DUF805 domain-containing protein (PA0563), Pseudomonas aeruginosa

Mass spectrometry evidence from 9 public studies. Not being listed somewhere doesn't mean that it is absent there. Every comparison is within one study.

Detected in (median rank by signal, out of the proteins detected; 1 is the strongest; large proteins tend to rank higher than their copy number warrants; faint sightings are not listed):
- cultured cells (Pseudomonas aeruginosa with Pseudomonas phage WCHPA-P1) — rank 500 of 3400 (1 study)
- cultured cells (Pseudomonas aeruginosa with Pseudomonas phage phiKZ) — rank 850 of 3000 (2 studies, 460 to 1200)
- intracellular in epithelial cells (Pseudomonas aeruginosa with Homo sapiens) — rank 1300 of 4200 (1 study)
- cultured cells — rank 1300 of 2900 (6 studies, 670 to 1600)

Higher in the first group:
- Pseudomonas aeruginosa clinical isolate LESB58 grown in cation-adjusted Mueller-Hinton broth; carbenicillin (4 h) vs untreated 4 h control: 15× (n=4)

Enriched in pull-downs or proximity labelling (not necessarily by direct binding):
- pull-downs from Pseudomonas aeruginosa PAO1 lysate with immobilized DXPS-ABP 1 adducts; DXPS-ABP 1 adduct pull-down vs biotin control: 2.9× (n=3, technical repeats)